**Rhodotorula toruloides RHTO_07983 – DNA-directed RNA polymerase subunit**

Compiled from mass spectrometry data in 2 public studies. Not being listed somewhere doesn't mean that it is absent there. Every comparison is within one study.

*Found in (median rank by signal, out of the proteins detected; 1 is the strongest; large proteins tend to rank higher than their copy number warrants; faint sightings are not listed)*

cultured cells | no. 1800 of 2600 (2 studies, 1400 to 2100)

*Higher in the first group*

120 h stationary phase vs 48 h exponential phase — Rhodotorula toruloides cells grown on xylose in batch bioreactors — 2.7-fold (n=3)
168 h late stationary phase vs 48 h exponential phase — Rhodotorula toruloides cells grown on xylose in batch bioreactors — 2.5-fold (n=3)